Title: SH3GL3 SH3 domain containing GRB2 like 3, endophilin A3 in Sus scrofa

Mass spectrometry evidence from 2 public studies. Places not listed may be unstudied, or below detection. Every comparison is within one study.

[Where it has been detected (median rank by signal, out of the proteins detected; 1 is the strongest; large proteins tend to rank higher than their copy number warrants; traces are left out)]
  caudate nucleus  no. 920 of 5100 (1 study)
  cerebral cortex  no. 990 of 4600 (1 study)
  sperm  no. 1200 of 1800 (1 study)